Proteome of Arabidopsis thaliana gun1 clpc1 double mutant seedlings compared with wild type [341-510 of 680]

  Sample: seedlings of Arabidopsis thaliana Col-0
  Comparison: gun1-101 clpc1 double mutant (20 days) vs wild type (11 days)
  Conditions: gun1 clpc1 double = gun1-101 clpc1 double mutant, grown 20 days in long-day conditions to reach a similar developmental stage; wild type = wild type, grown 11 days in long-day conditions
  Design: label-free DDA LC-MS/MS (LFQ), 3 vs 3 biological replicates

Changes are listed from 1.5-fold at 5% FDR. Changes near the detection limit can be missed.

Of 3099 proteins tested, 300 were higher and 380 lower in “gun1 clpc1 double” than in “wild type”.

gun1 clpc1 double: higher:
  Pyruvate kinase family protein (AT5G56350.1): 1.8-fold, 3/3 agree
  Protein PLASTID TRANSCRIPTIONALLY ACTIVE 14 (PTAC14): 1.8-fold, 3/3 agree
  Pentatricopeptide repeat-containing protein At1g74850, chloroplastic (PTAC2): 1.8-fold, 3/3 agree
  Tryptophan--tRNA ligase, cytoplasmic (At3g04600): 1.8-fold, 3/3 agree
  Proteasome subunit beta type-2-B (PBD2): 1.8-fold, 3/3 agree
  Chaperone protein dnaJ 2 (ATJ2): 1.8-fold, 3/3 agree
  Citrate synthase 2, peroxisomal (CSY2): 1.8-fold, 3/3 agree
  LETM1-like protein (AT3G11560): 1.8-fold, 3/3 agree
  Stearoyl-[acyl-carrier-protein] 9-desaturase 7, chloroplastic (FAB2): 1.8-fold, 3/3 agree
  Probable nucleolar protein 5-1 (NOP5-1): 1.8-fold, 3/3 agree
  Anamorsin homolog (At5g18400): 1.8-fold, 3/3 agree
  GTPase ERA-like, chloroplastic (At5g66470): 1.8-fold, 3/3 agree
  3-dehydroquinate synthase, chloroplastic (DHQS): 1.8-fold, 3/3 agree
  Tyrosine aminotransferase (TAT): 1.8-fold, 3/3 agree
  CRM-domain containing factor CFM2, chloroplastic (CFM2): 1.7-fold, 3/3 agree
  Tryptophan synthase beta chain 1, chloroplastic (TSB1/TSB2): 1.7-fold, 3/3 agree
  Cobalamin biosynthesis CobW-like protein (At1g15730): 1.7-fold, 3/3 agree
  Molecular chaperone Hsp40/DnaJ family protein (AT4G39960.1): 1.7-fold, 3/3 agree
  16S rRNA processing protein RimM family (At5g46420): 1.7-fold, 3/3 agree
  HIPL1 protein (HIPL1): 1.7-fold, 3/3 agree
  Polyketide cyclase/dehydrase and lipid transport superfamily protein (At4g23680): 1.7-fold, 3/3 agree
  Fructose-bisphosphate aldolase 6, cytosolic (FBA6): 1.7-fold, 3/3 agree
  Annexin D2 (ANN2): 1.7-fold, 3/3 agree
  Cystathionine gamma-synthase 1, chloroplastic (CGS1): 1.7-fold, 3/3 agree
  Small ribosomal subunit protein eS10z (RPS10A): 1.7-fold, 3/3 agree
  Probable cinnamyl alcohol dehydrogenase 1 (CAD1): 1.7-fold, 3/3 agree
  Rhodanese-like/PpiC domain-containing protein 12, chloroplastic (At5g19370): 1.7-fold, 3/3 agree
  Probable inactive shikimate kinase like 2, chloroplastic (SKL2): 1.7-fold, 3/3 agree
  Acyl carrier protein 2, chloroplastic (ACP2): 1.7-fold, 3/3 agree
  ketose-bisphosphate aldolase class-II family protein (AT1G18270): 1.7-fold, 3/3 agree
  cAMP-regulated phosphoprotein 19-related protein (AT1G69510): 1.7-fold, 3/3 agree
  10 kDa chaperonin, mitochondrial (CPN10): 1.7-fold, 3/3 agree
  Pyruvate, phosphate dikinase 1, chloroplastic (PPDK): 1.7-fold, 3/3 agree
  26S proteasome regulatory subunit 10B homolog A (RPT4A): 1.7-fold, 3/3 agree
  Beta-D-xylosidase 4 (BXL4): 1.7-fold, 3/3 agree
  Phenolic glucoside malonyltransferase 1 (PMAT1): 1.7-fold, 3/3 agree
  Protein BOBBER 1 (BOB1): 1.7-fold, 3/3 agree
  Heat shock protein 90-2 (HSP90-2): 1.7-fold, 3/3 agree
  Peptide methionine sulfoxide reductase A4, chloroplastic (MSR4): 1.7-fold, 3/3 agree
  Serine hydroxymethyltransferase 3, chloroplastic (SHM3): 1.7-fold, 3/3 agree
  Anthranilate phosphoribosyltransferase, chloroplastic (PAT1): 1.7-fold, 3/3 agree
  Thiohydroximate-O-sulfate sulfur/sulfate-lyase (nitrile-forming) NSP5 (NSP5): 1.7-fold, 3/3 agree
  Single-stranded DNA-binding protein WHY3, chloroplastic (WHY3): 1.7-fold, 3/3 agree
  SPFH/Band 7/PHB domain-containing membrane-associated protein family (AT4G27585): 1.7-fold, 3/3 agree
  Probable pterin-4-alpha-carbinolamine dehydratase, chloroplastic (ATP1): 1.7-fold, 3/3 agree
  Proteasome subunit alpha type-4-A (PAC1): 1.7-fold, 3/3 agree
  Probable UDP-arabinopyranose mutase 5 (RGP5): 1.7-fold, 3/3 agree
  Plastidial pyruvate kinase 1, chloroplastic (PKP1): 1.7-fold, 3/3 agree
  Large ribosomal subunit protein eL13x (RPL13D): 1.7-fold, 3/3 agree
  Prefoldin subunit 6 (PFD6): 1.6-fold, 3/3 agree
  Eukaryotic translation initiation factor 2 subunit alpha homolog (At2g40290): 1.6-fold, 3/3 agree
  Lysine--tRNA ligase, chloroplastic/mitochondrial (OVA5): 1.6-fold, 3/3 agree
  H/ACA ribonucleoprotein complex subunit 2-like protein (At5g08180): 1.6-fold, 3/3 agree
  Eukaryotic translation initiation factor 5A-3 (ELF5A-3): 1.6-fold, 3/3 agree
  Ascorbate transporter, chloroplastic (PHT4;4): 1.6-fold, 3/3 agree
  Heme oxygenase 1, chloroplastic (HO1): 1.6-fold, 3/3 agree
  Large ribosomal subunit protein eL22y (RPL22C): 1.6-fold, 3/3 agree
  Heat shock 70 kDa protein 7, chloroplastic (HSP70-7): 1.6-fold, 3/3 agree
  Glycine-rich RNA-binding protein 2, mitochondrial (RBG2): 1.6-fold, 3/3 agree
  Single-stranded DNA-binding protein WHY1, chloroplastic (WHY1): 1.6-fold, 3/3 agree
  Glutathione S-transferase family protein (AT4G19880): 1.6-fold, 3/3 agree
  4-hydroxy-tetrahydrodipicolinate synthase 2, chloroplastic (DHDPS2/DHDPS1): 1.6-fold, 3/3 agree
  Bifunctional aspartokinase/homoserine dehydrogenase 2, chloroplastic (AKHSDH2): 1.6-fold, 3/3 agree
  Eukaryotic peptide chain release factor subunit 1-3 (ERF1-3): 1.6-fold, 3/3 agree
  plastid transcriptionally active 3 (AT3G04260.1): 1.6-fold, 3/3 agree
  Pyruvate kinase family protein (AT3G52990): 1.6-fold, 3/3 agree
  Isovaleryl-CoA dehydrogenase, mitochondrial (IVD): 1.6-fold, 3/3 agree
  Dihydropyrimidine dehydrogenase (NADP(+)), chloroplastic (PYD1): 1.6-fold, 3/3 agree
  Heat shock 70 kDa protein 6, chloroplastic (HSP70-6): 1.6-fold, 3/3 agree
  Indole-3-glycerol phosphate synthase, chloroplastic (IGPS): 1.6-fold, 3/3 agree
  Ribonuclease TUDOR 2 (TSN2): 1.6-fold, 3/3 agree
  ADP,ATP carrier protein 2, mitochondrial (AAC2/AAC3): 1.6-fold, 3/3 agree
  26S proteasome non-ATPase regulatory subunit 4 homolog (RPN10): 1.6-fold, 3/3 agree
  Phosphoglycerate kinase 3, cytosolic (PGK3): 1.6-fold, 3/3 agree
  Heat shock protein 90-6, mitochondrial (HSP90-6): 1.6-fold, 3/3 agree
  Succinate dehydrogenase [ubiquinone] flavoprotein subunit 1, mitochondrial (SDH1-1): 1.6-fold, 3/3 agree
  Protein ABCI7, chloroplastic (ABCI7): 1.6-fold, 3/3 agree
  NAD(P)-linked oxidoreductase superfamily protein (AT2G21250): 1.6-fold, 3/3 agree
  Pyrophosphate--fructose 6-phosphate 1-phosphotransferase subunit beta 1 (PFP-BETA1): 1.6-fold, 3/3 agree
  ATP sulfurylase 1, chloroplastic (APS1): 1.5-fold, 3/3 agree
  Heat shock 70 kDa protein 9, mitochondrial (HSP70-9): 1.5-fold, 3/3 agree
  Chaperonin CPN60, mitochondrial (CPN60): 1.5-fold, 3/3 agree
  Jacalin-related lectin 11 (JAL11): 1.5-fold, 3/3 agree
  Pheophorbide a oxygenase, chloroplastic (PAO): 1.5-fold, 3/3 agree
  UDP-N-acetylmuramoyl-L-alanyl-D-glutamate--2,6-diaminopimelate ligase MurE homolog, chloroplastic (MURE): 1.5-fold, 3/3 agree

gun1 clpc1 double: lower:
  unknown protein (At1g18060): 2.6-fold, 3/3 agree
  UPF0548 protein At2g17695 (At2g17695): 2.6-fold, 2/2 agree
  UDP-glycosyltransferase 75B1 (UGT75B1): 2.6-fold, 3/3 agree
  Protein of unknown function (DUF1118) (AT5G08050.1): 2.6-fold, 3/3 agree
  INVOLVED IN: photosynthesis (At1g49975): 2.6-fold, 3/3 agree
  Peptidyl-prolyl cis-trans isomerase FKBP19, chloroplastic (FKBP19): 2.6-fold, 3/3 agree
  Probable thionin-2.4 (At1g66100): 2.6-fold, 2/2 agree
  Fibrillin-5, chloroplastic (FBN5): 2.6-fold, 3/3 agree
  Glutathione S-transferase L2, chloroplastic (GSTL2): 2.5-fold, 3/3 agree
  Peptidyl-prolyl cis-trans isomerase FKBP13, chloroplastic (FKBP13): 2.5-fold, 3/3 agree
  Peptidyl-prolyl cis-trans isomerase FKBP16-1, chloroplastic (FKBP16-1): 2.5-fold, 3/3 agree
  rubredoxin family protein (AT5G17170.1): 2.5-fold, 3/3 agree
  Serine/threonine protein phosphatase 2A regulatory subunit B''alpha (B''ALPHA): 2.5-fold, 3/3 agree
  Protease Do-like 8, chloroplastic (DEGP8): 2.5-fold, 3/3 agree
  unknown protein (At4g13500): 2.5-fold, 2/2 agree
  Protein of unknown function (DUF1118) (AT1G74730.1): 2.5-fold, 3/3 agree
  Thylakoid lumenal 17.4 kDa protein, chloroplastic (TL17): 2.5-fold, 3/3 agree
  Defensin-like protein 197 (ATTI6): 2.4-fold, 3/3 agree
  Cytochrome f (petA): 2.4-fold, 3/3 agree
  PGR5-like protein 1A, chloroplastic (PGRL1A): 2.4-fold, 3/3 agree
  Chlorophyll a-b binding protein CP29.1, chloroplastic (LHCB4.1): 2.4-fold, 3/3 agree
  Glyceraldehyde-3-phosphate dehydrogenase GAPB, chloroplastic (GAPB): 2.4-fold, 3/3 agree
  homolog of Synechocystis YCF37 (AT2G23670.1): 2.4-fold, 3/3 agree
  Allene oxide synthase, chloroplastic (CYP74A): 2.4-fold, 3/3 agree
  Photosynthetic NDH subunit of subcomplex B 2, chloroplastic (PNSB2): 2.4-fold, 3/3 agree
  Subtilisin-like protease SBT3.13 (SBT3.13): 2.4-fold, 2/2 agree
  FAD/NAD(P)-binding oxidoreductase family protein (At5g49555): 2.4-fold, 2/2 agree
  Thioredoxin F1, chloroplastic (At3g02730): 2.4-fold, 3/3 agree
  Ferredoxin--NADP reductase, leaf isozyme 2, chloroplastic (LFNR2): 2.3-fold, 3/3 agree
  Glutathione S-transferase DHAR3, chloroplastic (DHAR3): 2.3-fold, 3/3 agree
  Metallo-hydrolase/oxidoreductase superfamily protein (At1g29700): 2.3-fold, 3/3 agree
  alpha/beta-Hydrolases superfamily protein (At4g12830): 2.3-fold, 3/3 agree
  Cytochrome P450 71B28 (CYP71B28): 2.3-fold, 3/3 agree
  Probable carotenoid cleavage dioxygenase 4, chloroplastic (CCD4): 2.3-fold, 3/3 agree
  Violaxanthin de-epoxidase, chloroplastic (VDE1): 2.3-fold, 3/3 agree
  Glyceraldehyde-3-phosphate dehydrogenase GAPA1, chloroplastic (GAPA1): 2.3-fold, 3/3 agree
  Protein-ribulosamine 3-kinase, chloroplastic (At3g61080): 2.3-fold, 3/3 agree
  Uncharacterized protein At4g13200, chloroplastic (At4g13200): 2.3-fold, 3/3 agree
  Serine/threonine-protein kinase STN7, chloroplastic (STN7): 2.3-fold, 3/3 agree
  unknown protein (At2g36145): 2.3-fold, 3/3 agree
  Phosphoribulokinase, chloroplastic (At1g32060): 2.3-fold, 3/3 agree
  UPF0603 protein At1g54780, chloroplastic (At1g54780): 2.3-fold, 3/3 agree
  Thioredoxin M1, chloroplastic (At1g03680): 2.3-fold, 3/3 agree
  NADH dehydrogenase [ubiquinone] 1 beta subcomplex subunit 10-A (At1g49140/At3g18410): 2.3-fold, 3/3 agree
  Protein PLASTID TRANSCRIPTIONALLY ACTIVE 16, chloroplastic (PTAC16): 2.2-fold, 3/3 agree
  Peptidyl-prolyl cis-trans isomerase FKBP16-4, chloroplastic (FKBP16-4): 2.2-fold, 3/3 agree
  Ferritin-1, chloroplastic (FER1): 2.2-fold, 3/3 agree
  Protein TIC 55, chloroplastic (TIC55): 2.2-fold, 3/3 agree
  Thylakoid lumenal 15.0 kDa protein 2, chloroplastic (At5g52970): 2.2-fold, 3/3 agree
  acclimation of photosynthesis to environment (AT5G38660): 2.2-fold, 3/3 agree
  RNA-binding (RRM/RBD/RNP motifs) family protein (AT1G01080): 2.2-fold, 3/3 agree
  GDSL esterase/lipase At1g29660 (At1g29660): 2.2-fold, 3/3 agree
  Calvin cycle protein CP12-2, chloroplastic (CP12-2): 2.2-fold, 3/3 agree
  Protein SUPPRESSOR OF QUENCHING 1, chloroplastic (SOQ1): 2.2-fold, 3/3 agree
  Alpha-xylosidase 1 (XYL1): 2.2-fold, 3/3 agree
  Beta-glucosidase 44 (BGLU44): 2.2-fold, 3/3 agree
  Inositol monophosphatase family protein (At5g64380): 2.1-fold, 3/3 agree
  Photosystem II stability/assembly factor HCF136, chloroplastic (HCF136): 2.1-fold, 3/3 agree
  unknown protein (AT2G26340): 2.1-fold, 3/3 agree
  Malate dehydrogenase 2, peroxisomal (PMDH2): 2.1-fold, 3/3 agree
  Triose phosphate/phosphate translocator TPT, chloroplastic (TPT): 2.1-fold, 3/3 agree
  D-xylose-proton symporter-like 3, chloroplastic (At5g59250): 2.1-fold, 3/3 agree
  Sulfiredoxin, chloroplastic/mitochondrial (SRX): 2.1-fold, 3/3 agree
  Uncharacterized protein At1g32220, chloroplastic (At1g32220): 2.1-fold, 3/3 agree
  Transketolase-1, chloroplastic (TKL-1): 2.1-fold, 3/3 agree
  Bifunctional inhibitor/lipid-transfer protein/seed storage 2S albumin superfamily protein (AT2G10940): 2.1-fold, 3/3 agree
  Phosphoglucan phosphatase LSF2, chloroplastic (LSF2): 2.1-fold, 3/3 agree
  Tetratricopeptide repeat (TPR)-like superfamily protein (AT4G37210): 2.1-fold, 3/3 agree
  Protein of unknown function (DUF1350) (AT3G43540): 2.1-fold, 3/3 agree
  Protein BREAST CANCER SUSCEPTIBILITY 1 homolog (BRCA1): 2.1-fold, 3/3 agree
  Peptidyl-prolyl cis-trans isomerase CYP37, chloroplastic (CYP37): 2.1-fold, 3/3 agree
  Putative ion channel POLLUX-like 1 (At5g02940): 2.1-fold, 3/3 agree
  Germin-like protein subfamily 3 member 1 (GLP1): 2.1-fold, 3/3 agree
  Glyceraldehyde-3-phosphate dehydrogenase GAPA2, chloroplastic (GAPA2): 2.1-fold, 3/3 agree
  Thioredoxin family protein (AT5G03880.1): 2.1-fold, 3/3 agree
  TRAF-like family protein (At3g28220): 2.1-fold, 3/3 agree
  Patellin-1 (PATL1): 2.1-fold, 3/3 agree
  Peptidyl-prolyl cis-trans isomerase CYP38, chloroplastic (CYP38): 2.1-fold, 3/3 agree
  [Fructose-bisphosphate aldolase]-lysine N-methyltransferase, chloroplastic (LSMT-L): 2-fold, 3/3 agree
  Cellulose synthase-like protein E1 (CSLE1): 2-fold, 3/3 agree
  Fatty-acid-binding protein 3, chloroplastic (FAP3): 2-fold, 3/3 agree
  Rhodanese-like domain-containing protein 14, chloroplastic (At4g27700): 2-fold, 3/3 agree
  Adenylate kinase 5, chloroplastic (At5g35170): 2-fold, 3/3 agree
  Chloroplast stem-loop binding protein of 41 kDa b, chloroplastic (CSP41B): 2-fold, 3/3 agree
  Rhodanese-like domain-containing protein 4, chloroplastic (STR4): 2-fold, 3/3 agree